== Bacillus subtilis ywrF (Uncharacterized protein YwrF) [O05220] ==

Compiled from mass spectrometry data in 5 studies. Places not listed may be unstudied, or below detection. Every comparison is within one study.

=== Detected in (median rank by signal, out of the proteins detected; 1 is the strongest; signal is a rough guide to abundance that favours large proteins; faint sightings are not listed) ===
* spores and germinating cells  no. 710 of 1500 (1 study)
* spores  no. 840 of 1300 (1 study)
* pellicle biofilm  no. 1400 of 2500 (1 study)

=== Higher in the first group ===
* 3% ethanol (60 min) vs untreated, in Bacillus subtilis PY79 wild-type cells: 36x (n=3)
* 3% ethanol (60 min) vs untreated, in stressosome deletion strain, in Bacillus subtilis PY79 cells with clean deletion of rsbRA-rsbS and all other stressosome components: 32x (n=3)
* 3% ethanol (60 min) vs untreated, in rsbRA/rsbS stop-codon strain, in Bacillus subtilis PY79 cells with stop codons in rsbRA and rsbS and deletion of other stressosome components: 19x (n=3)
* 30 min at 54 °C vs before heat shock, wild type, in Bacillus subtilis cultures grown in LB medium at 37 °C: 2.9x (n=3)
* 60 min at 54 °C vs before heat shock, wild type, in Bacillus subtilis cultures grown in LB medium at 37 °C: 2.5x (n=3)
* transition phase vs late exponential phase, wild type, in Bacillus subtilis 168 cells grown in LB: 2.1x (n=4)
* transition phase vs late exponential phase, (p)ppGpp0 mutant, in Bacillus subtilis 168 cells grown in LB: 1.7x (n=4)
* 20 h vs 8 h of biofilm growth, in pellicle biofilm of Bacillus subtilis NCIB 3610: 2.5x (n=3)
* 32 h vs 8 h of biofilm growth, in pellicle biofilm of Bacillus subtilis NCIB 3610: 2.4x (n=3)